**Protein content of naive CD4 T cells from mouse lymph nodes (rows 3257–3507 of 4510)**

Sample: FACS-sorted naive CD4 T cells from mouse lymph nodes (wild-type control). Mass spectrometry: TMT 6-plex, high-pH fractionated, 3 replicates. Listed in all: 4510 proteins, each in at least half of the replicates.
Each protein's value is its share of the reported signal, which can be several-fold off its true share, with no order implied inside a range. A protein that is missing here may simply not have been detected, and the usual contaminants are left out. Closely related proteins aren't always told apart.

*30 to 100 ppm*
Abtb3 (Ankyrin repeat- and BTB/POZ domain-containing protein 3)
Acad11 (Acyl-CoA dehydrogenase family member 11)
Acsf3 (Malonate--CoA ligase ACSF3, mitochondrial)
Actr5 (Actin-related protein 5)
Alg1 (Chitobiosyldiphosphodolichol beta-mannosyltransferase)
Alkbh3 (Alpha-ketoglutarate-dependent dioxygenase alkB homolog 3)
Alkbh8 (tRNA (carboxymethyluridine(34)-5-O)-methyltransferase ALKBH8)
Angel2 (Protein angel homolog 2)
Ap3s1 (AP-3 complex subunit sigma-1)
Ap5b1 (AP-5 complex subunit beta-1)
Apoe (Apolipoprotein E)
Arf2 (ADP-ribosylation factor 2)
Arhgap31 (Rho GTPase-activating protein 31)
Armh3 (Armadillo-like helical domain-containing protein 3)
Atg5 (Autophagy protein 5)
Atp5pd (ATP synthase peripheral stalk subunit d, mitochondrial)
Axin1 (Axin-1)
Bach1 (Transcription regulator protein BACH1)
Bcor (BCL-6 corepressor)
Blvrb (Flavin reductase (NADPH))
Brix1 (Ribosome biogenesis protein BRX1 homolog)
Btbd1 (BTB/POZ domain-containing protein 1)
C2cd2l (Phospholipid transfer protein C2CD2L)
Ccdc15 (Coiled-coil domain-containing protein 15)
Ccdc167 (Coiled-coil domain-containing protein 167)
Ccdc97 (Coiled-coil domain-containing protein 97)
Ccnk (Cyclin-K)
Ccnt1 (Cyclin-T1)
Cdk5rap2 (CDK5 regulatory subunit-associated protein 2)
Chmp3 (Charged multivesicular body protein 3)
Ciao3 (Cytosolic iron-sulfur assembly component 3)
Clasp1 (CLIP-associating protein 1)
Clasrp (CLK4-associating serine/arginine rich protein)
Clic4 (Chloride intracellular channel protein 4)
Cnot9 (CCR4-NOT transcription complex subunit 9)
Coasy (Bifunctional coenzyme A synthase)
Coil (Coilin)
Col1a1 (Collagen alpha-1(I) chain)
Cops8 (COP9 signalosome complex subunit 8)
Coq9 (Ubiquinone biosynthesis protein COQ9, mitochondrial)
Creld2 (Protein disulfide isomerase Creld2)
Cyth2 (Cytohesin-2)
Dapp1 (Dual adapter for phosphotyrosine and 3-phosphotyrosine and 3-phosphoinositide)
Dcaf7 (DDB1- and CUL4-associated factor 7)
Ddt (D-dopachrome decarboxylase)
Dennd1a (DENN domain-containing protein 1A)
Dguok (Deoxyguanosine kinase, mitochondrial)
Dpp9 (Dipeptidyl peptidase 9)
Dstn (Destrin)
Dtx1 (E3 ubiquitin-protein ligase DTX1)
Dvl2 (Segment polarity protein dishevelled homolog DVL-2)
Dync1li2 (Cytoplasmic dynein 1 light intermediate chain 2)
Ecd (Protein ecdysoneless homolog)
Echs1 (Enoyl-CoA hydratase, mitochondrial)
Eef1akmt1 (EEF1A lysine methyltransferase 1)
Eif4enif1 (Eukaryotic translation initiation factor 4E transporter)
Emb (Embigin)
Enpp4 (Bis(5'-adenosyl)-triphosphatase enpp4)
Etv3 (ETS translocation variant 3)
Fam20b (Glycosaminoglycan xylosylkinase)
Fcsk (L-fucose kinase)
Fig4 (Polyphosphoinositide phosphatase)
Galnt10 (Polypeptide N-acetylgalactosaminyltransferase 10)
Galnt6 (Polypeptide N-acetylgalactosaminyltransferase 6)
Gatb (Glutamyl-tRNA(Gln) amidotransferase subunit B, mitochondrial)
Gbp5 (Guanylate-binding protein 5)
Ggt1 (Glutathione hydrolase 1 proenzyme)
Gk/Gk2 (Glycerol kinase)
Glb1 (Beta-galactosidase)
Glce (D-glucuronyl C5-epimerase)
Glod4 (Glyoxalase domain-containing protein 4)
Gmeb1 (Glucocorticoid modulatory element-binding protein 1)
Gnpat (Dihydroxyacetone phosphate acyltransferase)
Gnpda1 (Glucosamine-6-phosphate deaminase 1)
Gnpnat1 (Glucosamine 6-phosphate N-acetyltransferase)
Golga7 (Golgin subfamily A member 7)
Gpalpp1 (GPALPP motifs-containing protein 1)
Gstm1/Gstm7/Gstm2/… (Glutathione S-transferase Mu 1)
Gtf2h3 (General transcription factor IIH subunit 3)
Hat1 (Histone acetyltransferase type B catalytic subunit)
Haus5 (HAUS augmin-like complex subunit 5)
Hmg20a (High mobility group protein 20A)
Hnrnpd (Heterogeneous nuclear ribonucleoprotein D0)
Hpf1 (Histone PARylation factor 1)
Hps5 (BLOC-2 complex member HPS5)
Hsd11b1 (11-beta-hydroxysteroid dehydrogenase 1)
Idua (Alpha-L-iduronidase)
Ifi203 (Interferon-activable protein 203)
Ighmbp2 (DNA-binding protein SMUBP-2)
Iigp1 (Interferon-inducible GTPase 1)
Ilrun (Protein ILRUN)
Irgq (Immunity-related GTPase family Q protein)
Itprip (Inositol 1,4,5-trisphosphate receptor-interacting protein)
Kdm2b (Lysine-specific demethylase 2B)
Kdm3a (Lysine-specific demethylase 3A)
Khdc4 (KH homology domain-containing protein 4)
Kif3a (Kinesin-like protein KIF3A)
Klc1 (Kinesin light chain 1)
Klhdc3 (Kelch domain-containing protein 3)
Limd1 (LIM domain-containing protein 1)
Lpcat3 (Lysophospholipid acyltransferase 5)
Lpxn (Leupaxin)
Lrrc41 (Leucine-rich repeat-containing protein 41)
Ltb (Lymphotoxin-beta)
Maea (E3 ubiquitin-protein transferase MAEA)
Map3k1 (Mitogen-activated protein kinase kinase kinase 1)
Mapre1 (Microtubule-associated protein RP/EB family member 1)
Marchf5 (E3 ubiquitin-protein ligase MARCHF5)
Mblac2 (Acyl-coenzyme A thioesterase MBLAC2)
Mettl26 (Methyltransferase-like 26)
Mrpl15 (Large ribosomal subunit protein uL15m)
Mrpl2 (Large ribosomal subunit protein uL2m)
Mrpl55 (Large ribosomal subunit protein mL55)
Mrps35 (Small ribosomal subunit protein mS35)
Mthfsd (Methenyltetrahydrofolate synthase domain-containing protein)
Naa30 (N-alpha-acetyltransferase 30)
Ncaph2 (Condensin-2 complex subunit H2)
Ncdn (Neurochondrin)
Ncoa6 (Nuclear receptor coactivator 6)
Ndufs5 (NADH dehydrogenase [ubiquinone] iron-sulfur protein 5)
Neil1 (Endonuclease 8-like 1)
Nelfb (Negative elongation factor B)
Nepro (Nucleolus and neural progenitor protein)
Nfatc3 (Nuclear factor of activated T-cells, cytoplasmic 3)
Nit2 (Omega-amidase NIT2)
Nme3 (Nucleoside diphosphate kinase 3)
Nme4 (Nucleoside diphosphate kinase, mitochondrial)
Nrbp1 (Nuclear receptor-binding protein)
Nsun5 (28S rRNA (cytosine-C(5))-methyltransferase)
Ogfod3 (2-oxoglutarate and iron-dependent oxygenase domain-containing protein 3)
Ola1 (Obg-like ATPase 1)
Osbp (Oxysterol-binding protein 1)
Pag1 (Phosphoprotein associated with glycosphingolipid-enriched microdomains 1)
Papss1 (Bifunctional 3'-phosphoadenosine 5'-phosphosulfate synthase 1)
Pelo (Protein pelota homolog)
Pex6 (Peroxisomal ATPase PEX6)
Pfkfb2 (6-phosphofructo-2-kinase/fructose-2,6-bisphosphatase 2)
Pfkfb4 (6-phosphofructo-2-kinase/fructose-2,6-bisphosphatase 4)
Phaf1 (Phagosome assembly factor 1)
Phax (Phosphorylated adapter RNA export protein)
Pi4k2a (Phosphatidylinositol 4-kinase type 2-alpha)
Plekhm1 (Pleckstrin homology domain-containing family M member 1)
Pofut1 (GDP-fucose protein O-fucosyltransferase 1)
Polr1d (DNA-directed RNA polymerases I and III subunit RPAC2)
Polr3b (DNA-directed RNA polymerase III subunit RPC2)
Pot1 (Protection of telomeres protein 1)
Ppfia2/Ppfia3 (Liprin-alpha-2)
Ppil1 (Peptidyl-prolyl cis-trans isomerase-like 1)
Prkx (cAMP-dependent protein kinase catalytic subunit PRKX)
Prmt7 (Protein arginine N-methyltransferase 7)
Psen1 (Presenilin-1)
Psmd10 (26S proteasome non-ATPase regulatory subunit 10)
Pycr3 (Pyrroline-5-carboxylate reductase 3)
Pyroxd1 (Pyridine nucleotide-disulfide oxidoreductase domain-containing protein 1)
Q9CWU4 (UPF0690 protein C1orf52 homolog)
Qrsl1 (Glutamyl-tRNA(Gln) amidotransferase subunit A, mitochondrial)
Rab24 (Ras-related protein Rab-24)
Rab37 (Ras-related protein Rab-37)
Rab8a (Ras-related protein Rab-8A)
Rad23b (UV excision repair protein RAD23 homolog B)
Ralgapa2 (Ral GTPase-activating protein subunit alpha-2)
Rcbtb2 (RCC1 and BTB domain-containing protein 2)
Rcsd1 (CapZ-interacting protein)
Rfc5 (Replication factor C subunit 5)
Rfx5 (DNA-binding protein Rfx5)
Ripk3 (Receptor-interacting serine/threonine-protein kinase 3)
Rnaseh2a (Ribonuclease H2 subunit A)
rp9 (Retinitis pigmentosa 9 protein homolog)
Rpp40 (Ribonuclease P protein subunit p40)
Rraga/Rragb (Ras-related GTP-binding protein A)
Rras (Ras-related protein R-Ras)
Rusf1 (RUS family member 1)
Sgpp1 (Sphingosine-1-phosphate phosphatase 1)
Sh2d2a (SH2 domain-containing protein 2A)
Sh3bp5 (SH3 domain-binding protein 5)
Shc1 (SHC-transforming protein 1)
Shpk (Sedoheptulokinase)
Slc14a1 (Urea transporter 1)
Slc9a1 (Sodium/hydrogen exchanger 1)
Snx17 (Sorting nexin-17)
Snx30 (Sorting nexin-30)
Snx5 (Sorting nexin-5)
Sos1 (Son of sevenless homolog 1)
Spata13 (Spermatogenesis-associated protein 13)
Spty2d1 (Protein SPT2 homolog)
Srsf4 (Serine/arginine-rich splicing factor 4)
Ssbp1 (Single-stranded DNA-binding protein, mitochondrial)
Steep1 (STING ER exit protein)
Stmn1 (Stathmin)
Sts (Steryl-sulfatase)
Stx4 (Syntaxin-4)
Tanc1 (Protein TANC1)
Tbc1d20 (TBC1 domain family member 20)
Tbck (TBC domain-containing protein kinase-like protein)
Thada (tRNA (32-2'-O)-methyltransferase regulator THADA)
Tle4 (Transducin-like enhancer protein 4)
Tmco1 (Calcium load-activated calcium channel)
Tox (Thymocyte selection-associated high mobility group box protein TOX)
Trim14 (Tripartite motif-containing protein 14)
Tspyl1 (Testis-specific Y-encoded-like protein 1)
Ttc14 (Tetratricopeptide repeat protein 14)
Ttc5 (Tetratricopeptide repeat protein 5)
Tubgcp5 (Gamma-tubulin complex component 5)
Ube2n (Ubiquitin-conjugating enzyme E2 N)
Ube3b (Ubiquitin-protein ligase E3B)
Ube3d (E3 ubiquitin-protein ligase E3D)
Unk (RING finger protein unkempt homolog)
Usp3 (Ubiquitin carboxyl-terminal hydrolase 3)
Vps28 (Vacuolar protein sorting-associated protein 28 homolog)
Wdr48 (WD repeat-containing protein 48)
Ykt6 (Synaptobrevin homolog YKT6)
Zer1 (Protein zer-1 homolog)
Zfp292 (Zinc finger protein 292)
Znf32 (Zinc finger protein 32)
Znf687 (Zinc finger protein 687)
Znf771 (Zinc finger protein 771)
Zyg11b (Protein zyg-11 homolog B)

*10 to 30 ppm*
Acd (Adrenocortical dysplasia protein)
Bclaf3 (BCLAF1 and THRAP3 family member 3)
Brf1 (Transcription factor IIIB 90 kDa subunit)
Ccz1 (Vacuolar fusion protein CCZ1 homolog)
Cnot7 (CCR4-NOT transcription complex subunit 7)
Dhrs7 (Dehydrogenase/reductase SDR family member 7)
Elf2 (ETS-related transcription factor Elf-2)
Fastkd2 (FAST kinase domain-containing protein 2, mitochondrial)
Gcdh (Glutaryl-CoA dehydrogenase, mitochondrial)
Gclc (Glutamate--cysteine ligase catalytic subunit)
Igbp1 (Immunoglobulin-binding protein 1)
Kdm4a (Lysine-specific demethylase 4A)
Ksr1 (Kinase suppressor of Ras 1)
Lancl2 (LanC-like protein 2)
Lpcat4 (Lysophospholipid acyltransferase LPCAT4)
Mapda (N6-Methyl-AMP deaminase)
Mrpl19 (Large ribosomal subunit protein bL19m)
Myd88 (Myeloid differentiation primary response protein MyD88)
Nhp2 (H/ACA ribonucleoprotein complex subunit 2)
Pgghg (Protein-glucosylgalactosylhydroxylysine glucosidase)
Phactr4 (Phosphatase and actin regulator 4)
Pitpnb (Phosphatidylinositol transfer protein beta isoform)
Poc5 (Centrosomal protein POC5)
Ppp4r3a (Serine/threonine-protein phosphatase 4 regulatory subunit 3A)
Prelid1 (PRELI domain-containing protein 1, mitochondrial)
Rpap1 (RNA polymerase II-associated protein 1)
Rsrc2 (Arginine/serine-rich coiled-coil protein 2)
Tf (Serotransferrin)
Tial1 (Nucleolysin TIAR)
Tiprl (TIP41-like protein)
Vamp3 (Vesicle-associated membrane protein 3)
Xpo4 (Exportin-4)
Ywhab (14-3-3 protein beta/alpha)
Znf276 (Zinc finger protein 276)